## Toxoplasma gondii Uncharacterized protein (TGGT1_209108)

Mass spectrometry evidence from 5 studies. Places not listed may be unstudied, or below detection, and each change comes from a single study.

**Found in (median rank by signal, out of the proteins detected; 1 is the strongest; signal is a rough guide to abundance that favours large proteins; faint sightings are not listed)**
  tachyzoites — #1700 of 4400 (3 studies, 1400 to 1900)
  cultured cells — #1500 of 2600 (1 study)

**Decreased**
  Toxoplasma gondii tachyzoites (RH dKU80 background) complemented with TgPRO, grown in human fibroblasts and isolated | 1% oxygen vs 21% oxygen, in parasites with wild-type TgPRO | 1.3x (n=3)